== Solute carrier family 25 member 44 (Slc25a44) in Mus musculus ==

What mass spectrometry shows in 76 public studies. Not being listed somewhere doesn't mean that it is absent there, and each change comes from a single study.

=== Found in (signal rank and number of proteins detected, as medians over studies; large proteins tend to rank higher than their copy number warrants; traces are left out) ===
brown adipose tissue [#2000 of 5600 (6 studies, 1600 to 2500)]
MIN6 cells [#2800 of 8300 (1 study)]
adipose tissue [#2700 of 6500 (1 study)]
primary neurons [#3700 of 9200 (1 study)]
retina [#3100 of 6700 (4 studies, 2800 to 3500)]
subcutaneous adipose tissue [#3800 of 8700 (1 study)]
hippocampus [#3500 of 6800 (7 studies, 2800 to 4400)]
hepatocytes [#3400 of 6600 (3 studies, 2300 to 3500)]
visceral adipose tissue [#4000 of 8700 (1 study)]
liver [#3500 of 6100 (28 studies, middle half 3200 to 4000)]
pancreatic islets [#4200 of 8400 (3 studies, 3700 to 4500)]
kidney tubules [#3600 of 6100 (2 studies, 3200 to 4000)]
cortex [#3800 of 6700 (1 study)]
kidney [#4100 of 7400 (3 studies, 3400 to 6200)]
prefrontal cortex [#4000 of 6400 (1 study)]
cerebral cortex [#4300 of 7200 (3 studies, 3200 to 4500)]
hypothalamus [#4200 of 6700 (2 studies, 3900 to 4600)]
brain [#4300 of 6900 (9 studies, middle half 3400 to 5000)]
BV-2 cells [#4800 of 8100 (1 study)]
cortical neurons [#4400 of 6900 (1 study)]
cerebellum [#4600 of 6900 (3 studies, 3800 to 4900)]
thalamus [#5200 of 8800 (1 study)]
colon [#5700 of 8800 (1 study)]

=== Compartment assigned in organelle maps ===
mitochondrion [liver]

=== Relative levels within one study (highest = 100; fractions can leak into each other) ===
brain 100, liver 93, kidney 48
dorsal spinal cord 100, dorsal root ganglion 32
fractions of 4T1 cells: motile vesicles 100, 2800 g pellet 77, blebbisomes 59, large extracellular vesicles 20

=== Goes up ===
activated vs naive — primary B cells from mouse lymph nodes — quantified only in Activated control (n=3)
4 weeks vs 1 week of age — brain of C57BL/6J mice — 2.9× (n=9)
4 weeks vs 1 week of age — kidney of C57BL/6J mice — 2.1× (n=10)
NPLC0393 vs no NPLC0393, both with CCl4 — liver of male C57BL/6 mice — 1.3× (n=3)
IMT vs vehicle, both on a chow diet — ultrapure mitochondria isolated from liver of adult male C57BL/6N mice on a chow diet — 1.7× (n=3)
4 weeks vs 1 week of age — liver of C57BL/6J mice — quantified only in 4 weeks (n=10)
cold (5 °C) vs thermoneutral (30 °C), 3 weeks — subcutaneous white adipose tissue of male C57BL/6J mice — 3.2× (n=5)

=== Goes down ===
CD3/CD28 stimulation for 48 h vs not stimulated, Foxk1 knockout — CD8+ T cells from wild-type mice — 2.2× (n=4)
wild-type C. rodentium-attached cells (6 dpi) vs uninfected — EpCAM+ colonic epithelial cells sorted from distal colon of C57BL/6 mice — 1.8× (n=3)
CRM12 C. rodentium-attached cells (6 dpi) vs uninfected — EpCAM+ colonic epithelial cells sorted from distal colon of C57BL/6 mice — 1.6× (n=3)
CDAHFD vs regular chow — liver of mice — 1.5× (n=6)
CCl4 vs olive oil control — liver of male C57BL/6 mice — 1.3× (n=3)
hepatocyte Tsc1 knockout with RagA GTP vs wild type — livers of adult female mice after 24 h fasting — 1.5× (n=4)
advanced NASH (fibrotic) vs normal — liver of mice — 1.6× (n=8)
hepatocyte-specific Atg7 knockout vs control — cytoplasmic fraction of livers from 3-month-old C57BL/6 mice — 1.7×
hepatocyte Atg7 knockout with p62 S351A vs control — cytoplasmic fraction of livers from 3-month-old C57BL/6 mice — 1.7×

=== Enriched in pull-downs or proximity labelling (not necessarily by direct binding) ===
astrocyte TurboID endfoot pull-down vs tdTomato control pull-down, both PBS-injected — streptavidin pull-downs of biotinylated proteins from isolated cortical blood vessels of adult mice with astrocyte-specific AAV expression — quantified only in TurboID PBS (n=3)

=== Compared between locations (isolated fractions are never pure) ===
MoVes vs small EVs — extracellular vesicles from mouse 4T1 breast cancer cells — quantified only in MoVes (n=3)
MoVes vs large EVs — extracellular vesicles from mouse 4T1 breast cancer cells — 4.4× higher (n=3)
dorsal spinal cord vs dorsal root ganglia — Mus musculus — 3.2× higher (n=6)
kidney vs brain — Mus musculus — 2.1× lower (n=2)
kidney vs brain — Mus musculus — 1.4× lower (n=2)